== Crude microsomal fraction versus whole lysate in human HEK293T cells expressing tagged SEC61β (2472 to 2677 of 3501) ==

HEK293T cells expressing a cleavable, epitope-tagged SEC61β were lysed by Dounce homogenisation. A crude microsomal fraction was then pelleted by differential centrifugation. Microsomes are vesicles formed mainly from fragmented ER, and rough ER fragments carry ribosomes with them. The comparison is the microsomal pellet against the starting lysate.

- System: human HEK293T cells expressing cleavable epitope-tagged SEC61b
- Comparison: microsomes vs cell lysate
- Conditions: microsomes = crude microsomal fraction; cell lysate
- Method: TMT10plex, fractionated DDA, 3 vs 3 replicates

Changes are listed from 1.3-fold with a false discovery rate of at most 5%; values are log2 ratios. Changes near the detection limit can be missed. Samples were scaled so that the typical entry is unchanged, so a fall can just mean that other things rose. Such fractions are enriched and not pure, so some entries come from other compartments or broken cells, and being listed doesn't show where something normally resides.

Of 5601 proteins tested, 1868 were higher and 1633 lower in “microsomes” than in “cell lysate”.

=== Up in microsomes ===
Symbol	Protein name	Log2 fold change	q
ATP6V1E1	V-type proton ATPase subunit E 1	+0.8	0.004
SLCO4A1	Solute carrier organic anion transporter family member 4A1	+0.8	0.005
SEC24B	Protein transport protein Sec24B	+0.8	0.001
LLGL2	LLGL scribble cell polarity complex component 2	+0.8	0.01
TENM3	Teneurin-3	+0.8	0.01
OBSL1	Obscurin-like protein 1	+0.8	0.002
KRAS	GTPase KRas	+0.8	0.009
APOL2	Apolipoprotein L2	+0.8	0.002
RAP2C	Ras-related protein Rap-2c	+0.8	0.003
STRN	Striatin	+0.8	0.002
MICAL2	[F-actin]-monooxygenase MICAL2	+0.8	0.006
ADAM17	Disintegrin and metalloproteinase domain-containing protein 17	+0.8	0.004
DHRS4	Dehydrogenase/reductase SDR family member 4	+0.8	0.004
HNRNPD	Heterogeneous nuclear ribonucleoprotein D0	+0.8	0.03
TMOD2	Tropomodulin-2	+0.8	0.001
HMOX1	Heme oxygenase 1	+0.8	0.04
AAAS	Aladin	+0.8	0.03
POLE4	DNA polymerase epsilon subunit 4	+0.8	0.002
MFAP1	Microfibrillar-associated protein 1	+0.8	0.02
PRTG	Protogenin	+0.8	0.008
PSMA2	Proteasome subunit alpha type-2	+0.8	0.009
PBX1	Pre-B-cell leukemia transcription factor 1	+0.8	0.007
LAMTOR1	Ragulator complex protein LAMTOR1	+0.8	0.004
GALNT2	Polypeptide N-acetylgalactosaminyltransferase 2	+0.8	0.01
CTSA	Lysosomal protective protein	+0.8	0.004
CBARP	Voltage-dependent calcium channel beta subunit-associated regulatory protein	+0.8	0.003
DBN1	Drebrin	+0.8	0.005
RTN4	Reticulon-4	+0.8	0.003
GJA1	Gap junction alpha-1 protein	+0.8	0.007
SCARB1	Scavenger receptor class B member 1	+0.8	0.002
AATF	Protein AATF	+0.8	0.05
WWP1	NEDD4-like E3 ubiquitin-protein ligase WWP1	+0.8	0.0008
PRKAR1A	cAMP-dependent protein kinase type I-alpha regulatory subunit	+0.8	0.004
ARHGEF28	Rho guanine nucleotide exchange factor 28	+0.8	0.009
YIF1B	Protein YIF1B	+0.8	0.002
DDR2	Discoidin domain-containing receptor 2	+0.8	0.002
ARL8B	ADP-ribosylation factor-like protein 8B	+0.8	0.001
PIGO	GPI ethanolamine phosphate transferase 3, catalytic subunit	+0.8	0.003
IGSF8	Immunoglobulin superfamily member 8	+0.8	0.01
MBLAC2	Acyl-coenzyme A thioesterase MBLAC2	+0.8	0.005
REPIN1	DNA-binding protein REPIN1	+0.8	0.02
NAT10	RNA cytidine acetyltransferase	+0.8	0.02
TMOD1	Tropomodulin-1	+0.8	0.003
RPS5	Small ribosomal subunit protein uS7	+0.8	0.01
FBXW11	F-box/WD repeat-containing protein 11	+0.8	0.005
LAMTOR4	Ragulator complex protein LAMTOR4	+0.8	0.001
KIAA1549	UPF0606 protein KIAA1549	+0.8	0.001
FAR1	Fatty acyl-CoA reductase 1	+0.8	0.003
ITGB1	Integrin beta-1	+0.8	0.01
CD47	Leukocyte surface antigen CD47	+0.8	0.004
IQCB1	IQ calmodulin-binding motif-containing protein 1	+0.8	0.01
HRAS	GTPase HRas	+0.8	0.009
SLC35B2	Adenosine 3'-phospho 5'-phosphosulfate transporter 1	+0.8	0.01
EPHA4	Ephrin type-A receptor 4	+0.8	0.002
STOM	Stomatin	+0.8	0.02
ZNF800	Zinc finger protein 800	+0.8	0.01
UGT8	2-hydroxyacylsphingosine 1-beta-galactosyltransferase	+0.8	0.004
PSMB6	Proteasome subunit beta type-6	+0.8	0.01
TMCO3	Transmembrane and coiled-coil domain-containing protein 3	+0.8	0.01
PSMA7	Proteasome subunit alpha type-7	+0.8	0.009
FRS2	Fibroblast growth factor receptor substrate 2	+0.8	0.03
PRPF6	Pre-mRNA-processing factor 6	+0.8	0.005
ICE1	Little elongation complex subunit 1	+0.8	0.02
SLC2A3	Solute carrier family 2, facilitated glucose transporter member 3	+0.8	0.008
TNRC6A	Trinucleotide repeat-containing gene 6A protein	+0.8	0.006
EPB41L5	Band 4.1-like protein 5	+0.8	0.004
FAM32A	Protein FAM32A	+0.8	0.02
CDK7	Cyclin-dependent kinase 7	+0.8	0.002
TAF1C	TATA box-binding protein-associated factor RNA polymerase I subunit C	+0.8	0.002
TGFBR3	Transforming growth factor beta receptor type 3	+0.8	0.005
DDX23	Probable ATP-dependent RNA helicase DDX23	+0.8	0.004
TMEM161A	Transmembrane protein 161A	+0.8	0.02
POMK	Protein O-mannose kinase	+0.8	0.02
GGH	Gamma-glutamyl hydrolase	+0.8	0.002
NCBP2	Nuclear cap-binding protein subunit 2	+0.8	0.003
TBC1D20	TBC1 domain family member 20	+0.8	0.01
REEP6	Receptor expression-enhancing protein 6	+0.8	0.01
MYO10	Unconventional myosin-X	+0.8	0.003
CNNM2	Metal transporter CNNM2	+0.8	0.006
EPN2	Epsin-2	+0.8	0.001
SLC19A1	Reduced folate transporter	+0.8	0.004
PHF10	PHD finger protein 10	+0.8	0.005
PFDN2	Prefoldin subunit 2	+0.8	0.002
ALG11	GDP-Man:Man(3)GlcNAc(2)-PP-Dol alpha-1,2-mannosyltransferase	+0.8	0.008
CNTNAP1	Contactin-associated protein 1	+0.8	0.03
CFAP97	Cilia- and flagella-associated protein 97	+0.8	0.004
RBPMS	RNA-binding protein with multiple splicing	+0.8	0.03
ITGA5	Integrin alpha-5	+0.7	0.002
ORAI1	Calcium release-activated calcium channel protein 1	+0.7	0.0009
GOLGB1	Golgin subfamily B member 1	+0.7	0.02
GNAQ	Guanine nucleotide-binding protein G(q) subunit alpha	+0.7	0.02
CLEC16A	Protein CLEC16A	+0.7	0.01
EIF4ENIF1	Eukaryotic translation initiation factor 4E transporter	+0.7	0.007
HNRNPH3	Heterogeneous nuclear ribonucleoprotein H3	+0.7	0.04
CLTB	Clathrin light chain B	+0.7	0.006
PIGS	GPI-anchor transamidase component PIGS	+0.7	0.007
GNS	N-acetylglucosamine-6-sulfatase	+0.7	0.001
DOCK6	Dedicator of cytokinesis protein 6	+0.7	0.002
LRRC49	Leucine-rich repeat-containing protein 49	+0.7	0.002
FBLN1	Fibulin-1	+0.7	0.009
PTRH2	Peptidyl-tRNA hydrolase 2, mitochondrial	+0.7	0.006
SLITRK5	SLIT and NTRK-like protein 5	+0.7	0.004
TRPM7	Transient receptor potential cation channel subfamily M member 7	+0.7	0.003

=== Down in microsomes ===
Symbol	Name	Log2 fold change	q
SASS6	Spindle assembly abnormal protein 6 homolog	-0.6	0.005
HCFC1	Host cell factor 1	-0.5	0.01
TXLNA	Alpha-taxilin	-0.5	0.009
QNG1	Queuosine 5'-phosphate N-glycosylase/hydrolase	-0.5	0.03
FERMT2	Fermitin family homolog 2	-0.5	0.02
GCC1	GRIP and coiled-coil domain-containing protein 1	-0.5	0.005
NIT1	Deaminated glutathione amidase	-0.5	0.04
PPP3CC	Serine/threonine-protein phosphatase 2B catalytic subunit gamma isoform	-0.5	0.02
KIF14	Kinesin-like protein KIF14	-0.5	0.005
LTA4H	Leukotriene A-4 hydrolase	-0.5	0.03
GFM2	Ribosome-releasing factor 2, mitochondrial	-0.5	0.007
TARS1	Threonine--tRNA ligase 1, cytoplasmic	-0.5	0.04
AHCYL1	S-adenosylhomocysteine hydrolase-like protein 1	-0.5	0.02
AARSD1	Alanyl-tRNA editing protein Aarsd1	-0.5	0.01
ZNF622	Cytoplasmic 60S subunit biogenesis factor ZNF622	-0.5	0.009
FAM120B	Constitutive coactivator of peroxisome proliferator-activated receptor gamma	-0.5	0.01
ABRAXAS2	BRISC complex subunit Abraxas 2	-0.5	0.01
CCDC88C	Protein Daple	-0.5	0.01
GPSM1	G-protein-signaling modulator 1	-0.5	0.01
ZBTB40	Zinc finger and BTB domain-containing protein 40	-0.5	0.02
IPO9	Importin-9	-0.5	0.02
CAMSAP2	Calmodulin-regulated spectrin-associated protein 2	-0.5	0.003
RPGR	X-linked retinitis pigmentosa GTPase regulator	-0.5	0.008
COPS6	COP9 signalosome complex subunit 6	-0.5	0.005
COA1	Cytochrome c oxidase assembly factor 1 homolog	-0.5	0.01
SNX29	Sorting nexin-29	-0.5	0.008
SARS2	Serine--tRNA ligase, mitochondrial	-0.5	0.01
ELOA	Elongin-A	-0.5	0.02
TACO1	Translational activator of cytochrome c oxidase 1	-0.5	0.02
PARG	Poly(ADP-ribose) glycohydrolase	-0.5	0.007
NQO2	Ribosyldihydronicotinamide dehydrogenase [quinone]	-0.5	0.03
ZNF703	Zinc finger protein 703	-0.5	0.02
CSRP2	Cysteine and glycine-rich protein 2	-0.5	0.01
NR2F6	Nuclear receptor subfamily 2 group F member 6	-0.5	0.01
MEMO1	Protein MEMO1	-0.5	0.02
HCFC2	Host cell factor 2	-0.5	0.007
BRPF3	Bromodomain and PHD finger-containing protein 3	-0.5	0.01
MRPS6	Small ribosomal subunit protein bS6m	-0.5	0.04
RRM2B	Ribonucleoside-diphosphate reductase subunit M2 B	-0.5	0.009
DTL	Denticleless protein homolog	-0.5	0.01
STK38L	Serine/threonine-protein kinase 38-like	-0.5	0.02
TAX1BP3	Tax1-binding protein 3	-0.5	0.01
TDP2	Tyrosyl-DNA phosphodiesterase 2	-0.5	0.009
NDUFS4	NADH dehydrogenase [ubiquinone] iron-sulfur protein 4, mitochondrial	-0.5	0.01
FBH1	F-box DNA helicase 1	-0.5	0.02
RPAP3	RNA polymerase II-associated protein 3	-0.5	0.01
ADD1	Alpha-adducin	-0.5	0.01
UACA	Uveal autoantigen with coiled-coil domains and ankyrin repeats	-0.5	0.008
POLRMT	DNA-directed RNA polymerase, mitochondrial	-0.5	0.03
PDLIM1	PDZ and LIM domain protein 1	-0.5	0.009
PRPS1	Ribose-phosphate pyrophosphokinase 1	-0.5	0.02
NDUFAB1	Acyl carrier protein, mitochondrial	-0.5	0.02
MTHFD1	C-1-tetrahydrofolate synthase, cytoplasmic	-0.5	0.04
DIAPH1	Protein diaphanous homolog 1	-0.5	0.03
RNF14	E3 ubiquitin-protein ligase RNF14	-0.5	0.01
PDCL	Phosducin-like protein	-0.5	0.01
U2AF2	Splicing factor U2AF 65 kDa subunit	-0.5	0.02
TTF2	Transcription termination factor 2	-0.5	0.006
DPYSL2	Dihydropyrimidinase-related protein 2	-0.5	0.03
ATG101	Autophagy-related protein 101	-0.5	0.008
UBE2Z	Ubiquitin-conjugating enzyme E2 Z	-0.5	0.01
MCM2	DNA replication licensing factor MCM2	-0.5	0.02
NELFA	Negative elongation factor A	-0.5	0.005
MCM6	DNA replication licensing factor MCM6	-0.5	0.02
PGLS	6-phosphogluconolactonase	-0.5	0.009
DNAAF5	Dynein axonemal assembly factor 5	-0.5	0.009
ELOB	Elongin-B	-0.5	0.02
UBLCP1	Ubiquitin-like domain-containing CTD phosphatase 1	-0.5	0.02
FLNA	Filamin-A	-0.5	0.02
ZNF318	Zinc finger protein 318	-0.5	0.006
XRN1	5'-3' exoribonuclease 1	-0.5	0.006
NPEPPS	Puromycin-sensitive aminopeptidase	-0.5	0.04
PDXP	Chronophin	-0.5	0.02
PARP1	Poly [ADP-ribose] polymerase 1	-0.5	0.04
NAA50	N-alpha-acetyltransferase 50	-0.5	0.02
RDX	Radixin	-0.5	0.04
ORC3	Origin recognition complex subunit 3	-0.5	0.008
VPS53	Vacuolar protein sorting-associated protein 53 homolog	-0.5	0.006
FSD1	Fibronectin type III and SPRY domain-containing protein 1	-0.5	0.02
CASP6	Caspase-6	-0.5	0.04
D2HGDH	D-2-hydroxyglutarate dehydrogenase, mitochondrial	-0.5	0.02
NME7	Nucleoside diphosphate kinase homolog 7	-0.5	0.03
PTPN23	Tyrosine-protein phosphatase non-receptor type 23	-0.5	0.01
PPP3CB	Serine/threonine-protein phosphatase 2B catalytic subunit beta isoform	-0.5	0.03
IRF3	Interferon regulatory factor 3	-0.5	0.02
ACTR6	Actin-related protein 6	-0.5	0.007
TRIM25	E3 ubiquitin/ISG15 ligase TRIM25	-0.5	0.01
EHMT1	Histone-lysine N-methyltransferase EHMT1	-0.5	0.008
TTC27	Tetratricopeptide repeat protein 27	-0.5	0.006
KLC1	Kinesin light chain 1	-0.5	0.02
TYMS	Thymidylate synthase	-0.5	0.01
SMS	Spermine synthase	-0.5	0.03
OTULIN	Ubiquitin thioesterase otulin	-0.5	0.02
AP3B1	AP-3 complex subunit beta-1	-0.5	0.01
NFKB1	Nuclear factor NF-kappa-B p105 subunit	-0.5	0.006
CDC73	Parafibromin	-0.5	0.007
SPAG5	Sperm-associated antigen 5	-0.5	0.009
DENR	Density-regulated protein	-0.5	0.04
COPS2	COP9 signalosome complex subunit 2	-0.5	0.02
PPM1A	Protein phosphatase 1A	-0.5	0.008
MAT2B	Methionine adenosyltransferase 2 subunit beta	-0.5	0.006
SAE1	SUMO-activating enzyme subunit 1	-0.5	0.03
TWF2	Twinfilin-2	-0.5	0.02